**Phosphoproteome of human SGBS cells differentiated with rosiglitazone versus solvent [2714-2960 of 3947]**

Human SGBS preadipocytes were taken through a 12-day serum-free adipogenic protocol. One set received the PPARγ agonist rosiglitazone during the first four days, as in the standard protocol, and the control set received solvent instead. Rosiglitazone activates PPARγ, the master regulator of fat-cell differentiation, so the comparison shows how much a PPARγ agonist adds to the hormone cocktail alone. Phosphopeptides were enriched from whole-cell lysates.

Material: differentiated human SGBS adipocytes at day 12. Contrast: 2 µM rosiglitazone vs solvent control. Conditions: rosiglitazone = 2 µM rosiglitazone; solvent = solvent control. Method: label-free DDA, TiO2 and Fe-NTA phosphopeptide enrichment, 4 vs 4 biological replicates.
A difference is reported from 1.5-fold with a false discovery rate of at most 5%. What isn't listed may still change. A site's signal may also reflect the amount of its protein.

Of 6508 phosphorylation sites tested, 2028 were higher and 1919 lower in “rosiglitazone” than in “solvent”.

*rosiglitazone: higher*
symbol	residue	accession	name	fold change	same direction in
PRRC2C	S2105	Q9Y520	Protein PRRC2C	2.4-fold	4/4
PHACTR4	S118	Q8IZ21	Phosphatase and actin regulator 4	2.4-fold	4/4
COPG1	T742	Q9Y678	Coatomer subunit gamma-1	2.4-fold	4/4
RANGAP1	S428	P46060	Ran GTPase-activating protein 1	2.4-fold	4/4
PRP4K	S636	Q13523	Serine/threonine-protein kinase PRP4 homolog	2.4-fold	4/4
ARHGEF2	T945	Q92974	Rho guanine nucleotide exchange factor 2	2.4-fold	4/4
RNF20	S138	Q5VTR2	E3 ubiquitin-protein ligase BRE1A	2.4-fold	4/4
GPS1	T479	Q13098	COP9 signalosome complex subunit 1	2.4-fold	4/4
SIRT1	S26	Q96EB6	NAD-dependent protein deacetylase sirtuin-1	2.4-fold	4/4
DCAF8	S129	Q5TAQ9	DDB1- and CUL4-associated factor 8	2.4-fold	4/4
RETREG3	S436	Q86VR2	Reticulophagy regulator 3	2.4-fold	4/4
ATG13	S355	O75143	Autophagy-related protein 13	2.4-fold	4/4
PLIN3	S130	O60664	Perilipin-3	2.4-fold	4/4
TCF20	S559	Q9UGU0	Transcription factor 20	2.4-fold	3/3
WDR33	S1210	Q9C0J8	pre-mRNA 3' end processing protein WDR33	2.3-fold	4/4
VPS13D	S1042	Q5THJ4	Intermembrane lipid transfer protein VPS13D	2.3-fold	4/4
TNKS1BP1	S1405	Q9C0C2	182 kDa tankyrase-1-binding protein	2.3-fold	4/4
ARHGEF2	S177	Q92974	Rho guanine nucleotide exchange factor 2	2.3-fold	4/4
MAP4	T521	P27816	Microtubule-associated protein 4	2.3-fold	4/4
PPP1R12B	S839	O60237	Protein phosphatase 1 regulatory subunit 12B	2.3-fold	4/4
GPATCH8	S1107	Q9UKJ3	G patch domain-containing protein 8	2.3-fold	4/4
RNF113A	S84 and/or S85	O15541	E3 ubiquitin-protein ligase RNF113A	2.3-fold	4/4
EHD2	S438	Q9NZN4	EH domain-containing protein 2	2.3-fold	4/4
SEC23IP	S926	Q9Y6Y8	SEC23-interacting protein	2.3-fold	4/4
ARHGAP21	S1669 and/or S1672	Q5T5U3	Rho GTPase-activating protein 21	2.3-fold	4/4
PRKACB	T341	P22694	cAMP-dependent protein kinase catalytic subunit beta	2.3-fold	4/4
PKN2	T820	Q16513	Serine/threonine-protein kinase N2	2.3-fold	4/4
PGRMC1	S54	O00264	Membrane-associated progesterone receptor component 1	2.3-fold	4/4
USP24	T2565	Q9UPU5	Ubiquitin carboxyl-terminal hydrolase 24	2.3-fold	4/4
UBR4	S2718	Q5T4S7	E3 ubiquitin-protein ligase UBR4	2.3-fold	4/4
SPTBN1	S2340	Q01082	Spectrin beta chain, non-erythrocytic 1	2.3-fold	4/4
PGK1	S203	P00558	Phosphoglycerate kinase 1	2.3-fold	4/4
CCDC9B	S201	Q6ZUT6	Coiled-coil domain-containing protein 9B	2.3-fold	4/4
GYS1	S652	P13807	Glycogen [starch] synthase, muscle	2.3-fold	4/4
DCAF8	S130	Q5TAQ9	DDB1- and CUL4-associated factor 8	2.3-fold	4/4
ZRANB2	S188	O95218	Zinc finger Ran-binding domain-containing protein 2	2.3-fold	4/4
LTV1	S331	Q96GA3	Protein LTV1 homolog	2.3-fold	4/4
GTF2F1	T389	P35269	General transcription factor IIF subunit 1	2.3-fold	4/4
POLM	S12	Q9NP87	DNA-directed DNA/RNA polymerase mu	2.3-fold	4/4
RAPGEF2	S930	Q9Y4G8	Rap guanine nucleotide exchange factor 2	2.3-fold	4/4
NFIA	S258	Q12857	Nuclear factor 1 A-type	2.3-fold	4/4
RETREG3	S325	Q86VR2	Reticulophagy regulator 3	2.3-fold	4/4
TGFB1I1	S164	O43294	Transforming growth factor beta-1-induced transcript 1 protein	2.3-fold	2/2
TBC1D22A	S150	Q8WUA7	TBC1 domain family member 22A	2.3-fold	4/4
IRS1	S1100	P35568	Insulin receptor substrate 1	2.3-fold	4/4
SRRM2	T384 and/or S398	Q9UQ35	Serine/arginine repetitive matrix protein 2	2.3-fold	4/4
PPP6R2	S771	O75170	Serine/threonine-protein phosphatase 6 regulatory subunit 2	2.3-fold	4/4
MED1	T805	Q15648	Mediator of RNA polymerase II transcription subunit 1	2.3-fold	4/4
PEBP1	T51	P30086	Phosphatidylethanolamine-binding protein 1	2.3-fold	4/4
FRYL	S1978	O94915	Protein furry homolog-like	2.3-fold	4/4
FCHO2	S488	Q0JRZ9	F-BAR domain only protein 2	2.3-fold	4/4
IWS1	S235 and/or S237	Q96ST2	Protein IWS1 homolog	2.3-fold	4/4
HEXIM2	S29	Q96MH2	Protein HEXIM2	2.2-fold	4/4
YTHDC1	S417	Q96MU7	YTH domain-containing protein 1	2.2-fold	4/4
TBC1D5	S44	Q92609	TBC1 domain family member 5	2.2-fold	4/4
BRD2	T629 and/or S633	P25440	Bromodomain-containing protein 2	2.2-fold	4/4
CLASRP	S285	Q8N2M8	CLK4-associating serine/arginine rich protein	2.2-fold	4/4
CAST	T245	P20810	Calpastatin	2.2-fold	4/4
CHMP7	S417	Q8WUX9	Charged multivesicular body protein 7	2.2-fold	4/4
AFF4	S836	Q9UHB7	AF4/FMR2 family member 4	2.2-fold	4/4
ATRX	S729 and/or S731	P46100	Transcriptional regulator ATRX	2.2-fold	3/3
AKAP12	S283	Q02952	A-kinase anchor protein 12	2.2-fold	4/4
BIN1	S303	O00499	Myc box-dependent-interacting protein 1	2.2-fold	4/4
DDX46	S804	Q7L014	Probable ATP-dependent RNA helicase DDX46	2.2-fold	4/4
KIF21A	S854	Q7Z4S6	Kinesin-like protein KIF21A	2.2-fold	4/4
TFEB	S455	P19484	Transcription factor EB	2.2-fold	4/4
NAV1	S672	Q8NEY1	Neuron navigator 1	2.2-fold	4/4
AP2M1	T156	Q96CW1	AP-2 complex subunit mu	2.2-fold	4/4
TTLL12	T20	Q14166	Tubulin--tyrosine ligase-like protein 12	2.2-fold	4/4
NFIA	S287	Q12857	Nuclear factor 1 A-type	2.2-fold	4/4
BCAR1	S355	P56945	Breast cancer anti-estrogen resistance protein 1	2.2-fold	4/4
OTUB1	S16	Q96FW1	Ubiquitin thioesterase OTUB1	2.2-fold	4/4
DOCK11	T1352	Q5JSL3	Dedicator of cytokinesis protein 11	2.2-fold	4/4
BLOC1S3	T63 and/or S65	Q6QNY0	Biogenesis of lysosome-related organelles complex 1 subunit 3	2.2-fold	4/4
NCOR2	S2258	Q9Y618	Nuclear receptor corepressor 2	2.2-fold	4/4
JUN	S63	P05412	Transcription factor Jun	2.2-fold	4/4
PLCD1	S460	P51178	1-phosphatidylinositol 4,5-bisphosphate phosphodiesterase delta-1	2.2-fold	4/4
LIMCH1	S225	Q9UPQ0	LIM and calponin homology domains-containing protein 1	2.2-fold	4/4
LASP1	T104	Q14847	LIM and SH3 domain protein 1	2.2-fold	4/4
SRRM1	S738	Q8IYB3	Serine/arginine repetitive matrix protein 1	2.2-fold	3/3
ZBTB21	S411	Q9ULJ3	Zinc finger and BTB domain-containing protein 21	2.2-fold	4/4
CRYBG3	S1934	Q68DQ2	Very large A-kinase anchor protein	2.2-fold	4/4
PRRC2B	S613	Q5JSZ5	Protein PRRC2B	2.2-fold	4/4
KLC4	S609 and/or S611	Q9NSK0	Kinesin light chain 4	2.2-fold	4/4
GPATCH8	S1014	Q9UKJ3	G patch domain-containing protein 8	2.2-fold	4/4
ZFYVE19	S463	Q96K21	Abscission/NoCut checkpoint regulator	2.2-fold	4/4
PPIP5K2	S982	O43314	Inositol hexakisphosphate and diphosphoinositol-pentakisphosphate kinase 2	2.2-fold	4/4
TAOK3	S324	Q9H2K8	Serine/threonine-protein kinase TAO3	2.2-fold	4/4
GTF3C1	S1068 and/or S1073	Q12789	General transcription factor 3C polypeptide 1	2.2-fold	4/4
CAVIN1	S300	Q6NZI2	Caveolae-associated protein 1	2.2-fold	4/4
OTUB1	S18	Q96FW1	Ubiquitin thioesterase OTUB1	2.2-fold	3/3
EPB41L1	S639	Q9H4G0	Band 4.1-like protein 1	2.2-fold	4/4
ARHGAP17	T679	Q68EM7	Rho GTPase-activating protein 17	2.2-fold	4/4
NHSL3	S669 and/or S673	Q9P206	NHS-like protein 3	2.2-fold	4/4
TMX2	S288	Q9Y320	Thioredoxin-related transmembrane protein 2	2.2-fold	4/4
TARBP2	S152	Q15633	RISC-loading complex subunit TARBP2	2.2-fold	4/4
LMNA	S636	P02545	Prelamin-A/C	2.2-fold	4/4
DYNC1LI2	S203	O43237	Cytoplasmic dynein 1 light intermediate chain 2	2.2-fold	4/4
STK3	S316	Q13188	Serine/threonine-protein kinase 3	2.2-fold	4/4
DDX41	S21 and/or S23	Q9UJV9	Probable ATP-dependent RNA helicase DDX41	2.2-fold	4/4
CCDC86	S80	Q9H6F5	Coiled-coil domain-containing protein 86	2.2-fold	4/4
WASL	Y256	O00401	Actin nucleation-promoting factor WASL	2.2-fold	4/4
FERMT2	S159	Q96AC1	Fermitin family homolog 2	2.2-fold	4/4
PKN2	S583	Q16513	Serine/threonine-protein kinase N2	2.2-fold	4/4
ARHGAP17	S676	Q68EM7	Rho GTPase-activating protein 17	2.2-fold	4/4
CHD1	S1699 and/or T1700 and/or T1704	O14646	Chromodomain-helicase-DNA-binding protein 1	2.2-fold	4/4
KPNA4	S60	O00629	Importin subunit alpha-3	2.2-fold	4/4
FOXK2	S398	Q01167	Forkhead box protein K2	2.2-fold	4/4
PUM1	S124	Q14671	Pumilio homolog 1	2.2-fold	4/4
AP1M1	T152	Q9BXS5	AP-1 complex subunit mu-1	2.1-fold	4/4
ZCRB1	S155	Q8TBF4	Zinc finger CCHC-type and RNA-binding motif-containing protein 1	2.1-fold	4/4
AKAP12	S381	Q02952	A-kinase anchor protein 12	2.1-fold	4/4
ABLIM3	S282	O94929	Actin-binding LIM protein 3	2.1-fold	4/4
RBM15B	S113	Q8NDT2	Putative RNA-binding protein 15B	2.1-fold	4/4
PPP2R5D	S573	Q14738	Serine/threonine-protein phosphatase 2A 56 kDa regulatory subunit delta isoform	2.1-fold	4/4
PLEKHO2	S433	Q8TD55	Pleckstrin homology domain-containing family O member 2	2.1-fold	4/4
ARHGEF11	S663	O15085	Rho guanine nucleotide exchange factor 11	2.1-fold	4/4
BCR	S459	P11274	Breakpoint cluster region protein	2.1-fold	4/4
MAST2	S148 and/or S151	Q6P0Q8	Microtubule-associated serine/threonine-protein kinase 2	2.1-fold	4/4
SEC22B	S137	O75396	Vesicle-trafficking protein SEC22b	2.1-fold	4/4
ARHGEF2	S129	Q92974	Rho guanine nucleotide exchange factor 2	2.1-fold	4/4
CPSF1	S756	Q10570	Cleavage and polyadenylation specificity factor subunit 1	2.1-fold	3/3
DENND4C	S1325	Q5VZ89	DENN domain-containing protein 4C	2.1-fold	4/4
NRDC	S86	O43847	Nardilysin	2.1-fold	4/4

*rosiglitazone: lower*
gene	residue	accession	protein name	fold change	same direction in
SRRM2	S437	Q9UQ35	Serine/arginine repetitive matrix protein 2	2.2-fold	4/4
PRKD1	S208	Q15139	Serine/threonine-protein kinase D1	2.2-fold	4/4
FMNL2	S171	Q96PY5	Formin-like protein 2	2.2-fold	4/4
MAP1B	S343	P46821	Microtubule-associated protein 1B	2.2-fold	4/4
PXN	S85	P49023	Paxillin	2.2-fold	4/4
EPB41L2	S39	O43491	Band 4.1-like protein 2	2.2-fold	4/4
POLR2A	S1878	P24928	DNA-directed RNA polymerase II subunit RPB1	2.1-fold	3/3
PRKD1	S205	Q15139	Serine/threonine-protein kinase D1	2.1-fold	4/4
FASN	S1174	P49327	Fatty acid synthase	2.1-fold	4/4
MICALL2	S249	Q8IY33	MICAL-like protein 2	2.1-fold	4/4
PGRMC2	T216	O15173	Membrane-associated progesterone receptor component 2	2.1-fold	4/4
PPP1R12A	S852	O14974	Protein phosphatase 1 regulatory subunit 12A	2.1-fold	4/4
SCRIB	S1309	Q14160	Protein scribble homolog	2.1-fold	4/4
MAP4	T512	P27816	Microtubule-associated protein 4	2.1-fold	4/4
LARP6	T443	Q9BRS8	La-related protein 6	2.1-fold	4/4
TGFB1I1	T33	O43294	Transforming growth factor beta-1-induced transcript 1 protein	2.1-fold	4/4
DNMT1	S143	P26358	DNA (cytosine-5)-methyltransferase 1	2.1-fold	4/4
HDAC7	S181	Q8WUI4	Histone deacetylase 7	2.1-fold	4/4
PLEC	S4400	Q15149	Plectin	2.1-fold	4/4
PPFIBP1	S601	Q86W92	Liprin-beta-1	2.1-fold	4/4
RPS27	S11	P42677	Small ribosomal subunit protein eS27	2.1-fold	4/4
MYLK	S305	Q15746	Myosin light chain kinase, smooth muscle	2.1-fold	4/4
ATXN1	S775	P54253	Ataxin-1	2.1-fold	4/4
TASOR2	S2037	Q5VWN6	Protein TASOR 2	2.1-fold	4/4
STT3B	S499	Q8TCJ2	Dolichyl-diphosphooligosaccharide--protein glycosyltransferase subunit STT3B	2.1-fold	4/4
EHBP1L1	S191	Q8N3D4	EH domain-binding protein 1-like protein 1	2.1-fold	2/2
MAP4	T526	P27816	Microtubule-associated protein 4	2.1-fold	4/4
PAK4	S97 and/or S99 and/or S104	O96013	Serine/threonine-protein kinase PAK 4	2.1-fold	4/4
EEA1	S52	Q15075	Early endosome antigen 1	2.1-fold	2/2
VIM	S438	P08670	Vimentin	2.1-fold	4/4
PALLD	S1179	Q8WX93	Palladin	2.1-fold	4/4
RPS8	T130	P62241	Small ribosomal subunit protein eS8	2.1-fold	4/4
FLNA	S2152	P21333	Filamin-A	2.1-fold	4/4
CNPY2	S115	Q9Y2B0	Protein canopy homolog 2	2.1-fold	4/4
TNS2	S1003	Q63HR2	Tensin-2	2.1-fold	4/4
EEF1B2	S42	P24534	Elongation factor 1-beta	2.1-fold	4/4
TRAF3IP1	S476	Q8TDR0	TRAF3-interacting protein 1	2.1-fold	4/4
TBC1D17	T620	Q9HA65	TBC1 domain family member 17	2.1-fold	4/4
TNS1	S917	Q9HBL0	Tensin-1	2.1-fold	4/4
ADD1	S355	P35611	Alpha-adducin	2.1-fold	4/4
KCTD12	S171	Q96CX2	BTB/POZ domain-containing protein KCTD12	2.1-fold	4/4
SYNPO2	T723	Q9UMS6	Synaptopodin-2	2.1-fold	4/4
TJP1	S912	Q07157	Tight junction protein 1	2.1-fold	4/4
CMTM4	S194 and/or S199	Q8IZR5	CKLF-like MARVEL transmembrane domain-containing protein 4	2.1-fold	4/4
SLK	S779	Q9H2G2	STE20-like serine/threonine-protein kinase	2.1-fold	4/4
PPIG	S397	Q13427	Peptidyl-prolyl cis-trans isomerase G	2.1-fold	4/4
PARP4	S122	Q9UKK3	Protein mono-ADP-ribosyltransferase PARP4	2.1-fold	4/4
CEP170	S1019	Q5SW79	Centrosomal protein of 170 kDa	2.1-fold	2/2
MYO18A	S2041 and/or S2043	Q92614	Unconventional myosin-XVIIIa	2.1-fold	4/4
WRNIP1	S118	Q96S55	ATPase WRNIP1	2.1-fold	4/4
UNK	S385	Q9C0B0	RING finger protein unkempt homolog	2.1-fold	3/3
RAI14	S293	Q9P0K7	Ankycorbin	2.1-fold	4/4
SIPA1L1	S208 and/or S211	O43166	Signal-induced proliferation-associated 1-like protein 1	2.1-fold	4/4
TCEA1	S100	P23193	Transcription elongation factor A protein 1	2.1-fold	4/4
AHNAK	S5790	Q09666	Neuroblast differentiation-associated protein AHNAK	2.1-fold	4/4
PALLD	S979	Q8WX93	Palladin	2.1-fold	2/2
SLC38A1	S52	Q9H2H9	Sodium-coupled neutral amino acid symporter 1	2.1-fold	4/4
TLE4	S210	Q04727	Transducin-like enhancer protein 4	2.1-fold	3/3
BCLAF1	S181	Q9NYF8	Bcl-2-associated transcription factor 1	2.1-fold	4/4
CEP43	S160	O95684	Centrosomal protein 43	2.1-fold	4/4
PEAK1	T860 and/or S864	Q9H792	Inactive tyrosine-protein kinase PEAK1	2.1-fold	4/4
RABEP1	S407	Q15276	Rab GTPase-binding effector protein 1	2.1-fold	4/4
AAK1	S14	Q2M2I8	AP2-associated protein kinase 1	2.1-fold	4/4
PALLD	T704	Q8WX93	Palladin	2.1-fold	4/4
ZBTB7A	S337	O95365	Zinc finger and BTB domain-containing protein 7A	2.1-fold	4/4
MAP1A	S1761	P78559	Microtubule-associated protein 1A	2.1-fold	4/4
DOCK1	S1681	Q14185	Dedicator of cytokinesis protein 1	2.1-fold	4/4
WDR44	T219	Q5JSH3	WD repeat-containing protein 44	2.1-fold	4/4
SLC9A1	S703	P19634	Sodium/hydrogen exchanger 1	2.1-fold	4/4
SYNPO2	S226	Q9UMS6	Synaptopodin-2	2.1-fold	4/4
MAPK3	T202	P27361	Mitogen-activated protein kinase 3	2.1-fold	4/4
ARHGDIA	S47	P52565	Rho GDP-dissociation inhibitor 1	2-fold	3/3
CCDC9	S376	Q9Y3X0	Coiled-coil domain-containing protein 9	2-fold	4/4
ZCCHC8	S597	Q6NZY4	Zinc finger CCHC domain-containing protein 8	2-fold	4/4
ZC3H13	T82	Q5T200	Zinc finger CCCH domain-containing protein 13	2-fold	4/4
AGFG1	S179	P52594	Arf-GAP domain and FG repeat-containing protein 1	2-fold	4/4
MAPK1	Y187	P28482	Mitogen-activated protein kinase 1	2-fold	4/4
LRWD1	S212	Q9UFC0	Leucine-rich repeat and WD repeat-containing protein 1	2-fold	4/4
PALLD	S766	Q8WX93	Palladin	2-fold	4/4
ZDHHC5	S694 and/or T696	Q9C0B5	Palmitoyltransferase ZDHHC5	2-fold	4/4
MAP1S	S759	Q66K74	Microtubule-associated protein 1S	2-fold	4/4
FRMD6	S426	Q96NE9	FERM domain-containing protein 6	2-fold	4/4
PRKD2	S197	Q9BZL6	Serine/threonine-protein kinase D2	2-fold	4/4
SASH1	S813	O94885	SAM and SH3 domain-containing protein 1	2-fold	4/4
MAP1B	S1212	P46821	Microtubule-associated protein 1B	2-fold	4/4
NCOA7	S211	Q8NI08	Nuclear receptor coactivator 7	2-fold	4/4
LIMCH1	S750	Q9UPQ0	LIM and calponin homology domains-containing protein 1	2-fold	3/3
EEF1D	T73	P29692	Elongation factor 1-delta	2-fold	4/4
PATL1	T194	Q86TB9	Protein PAT1 homolog 1	2-fold	3/3
ADD3	S677	Q9UEY8	Gamma-adducin	2-fold	4/4
PSMA5	S56	P28066	Proteasome subunit alpha type-5	2-fold	4/4
LARP6	S451	Q9BRS8	La-related protein 6	2-fold	4/4
DENND1A	S523	Q8TEH3	DENN domain-containing protein 1A	2-fold	4/4
YAP1	S289	P46937	Transcriptional coactivator YAP1	2-fold	4/4
LMO7	T990	Q8WWI1	LIM domain only protein 7	2-fold	4/4
EPB41L2	S683	O43491	Band 4.1-like protein 2	2-fold	4/4
LPXN	T15 and/or S23	O60711	Leupaxin	2-fold	3/3
MYO9B	S717	Q13459	Unconventional myosin-IXb	2-fold	4/4
CCP110	S641	O43303	Centriolar coiled-coil protein of 110 kDa	2-fold	4/4
NIBAN2	S646	Q96TA1	Protein Niban 2	2-fold	4/4
CTTNBP2NL	S484	Q9P2B4	CTTNBP2 N-terminal-like protein	2-fold	4/4
DAB2	S471 and/or T473	P98082	Disabled homolog 2	2-fold	4/4
PXN	S96	P49023	Paxillin	2-fold	4/4
SIPA1	S53	Q96FS4	Signal-induced proliferation-associated protein 1	2-fold	4/4
PXN	T318	P49023	Paxillin	2-fold	4/4
MAP1A	S1172	P78559	Microtubule-associated protein 1A	2-fold	4/4
TNS1	S1418	Q9HBL0	Tensin-1	2-fold	4/4
CTNND1	S346	O60716	Catenin delta-1	2-fold	4/4
PRKCI	T412	P41743	Protein kinase C iota type	2-fold	3/3
TEX2	S748	Q8IWB9	Testis-expressed protein 2	2-fold	4/4
BCAS3	S487	Q9H6U6	BCAS3 microtubule associated cell migration factor	2-fold	4/4
WWC3	S1051	Q9ULE0	Protein WWC3	2-fold	4/4
KTN1	S77	Q86UP2	Kinectin	2-fold	4/4
CALD1	S129 and/or S131	Q05682	Caldesmon	2-fold	2/2
MAP4K4	S639	O95819	Mitogen-activated protein kinase kinase kinase kinase 4	2-fold	4/4
PHLDB1	S518	Q86UU1	Pleckstrin homology-like domain family B member 1	2-fold	4/4
EIF4EBP1	S101	Q13541	Eukaryotic translation initiation factor 4E-binding protein 1	2-fold	4/4
ILK	S232	Q13418	Scaffold protein ILK	2-fold	4/4
ARHGEF17	T471	Q96PE2	Rho guanine nucleotide exchange factor 17	2-fold	4/4
ARHGEF17	S735	Q96PE2	Rho guanine nucleotide exchange factor 17	2-fold	4/4
PTPRG	S1182	P23470	Receptor-type tyrosine-protein phosphatase gamma	2-fold	4/4
MAPK3	T207	P27361	Mitogen-activated protein kinase 3	2-fold	4/4
SRRM2	T1856	Q9UQ35	Serine/arginine repetitive matrix protein 2	2-fold	4/4